Arabidopsis thaliana Protein-lysine N-methyltransferase At3g58470 (At3g58470) [AT3G58470]

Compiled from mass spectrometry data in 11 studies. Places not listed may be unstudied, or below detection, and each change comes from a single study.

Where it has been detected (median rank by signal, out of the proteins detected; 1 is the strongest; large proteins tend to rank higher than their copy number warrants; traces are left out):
seedling	rank 2400 of 5000 (5 studies, 1000 to 3200)
cultured cells	rank 2000 of 3500 (3 studies, 1900 to 4500)
whole plant	rank 3600 of 7700 (2 studies, 3000 to 4100)
cell suspension culture	rank 3100 of 4800 (1 study)

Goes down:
carbon starvation vs control with carbon [Arabidopsis thaliana Col-0 plants]: 1.8x (n=4)
carbon starvation vs control with carbon, in atg7 knockout [Arabidopsis thaliana plants]: 1.6x (n=4)
nitrogen starvation vs control with nitrogen, in atg7 knockout [Arabidopsis thaliana plants]: 1.5x (n=4)
carbon starvation vs control with carbon, in atg8 nine-gene mutant [Arabidopsis thaliana plants]: 1.7x (n=4)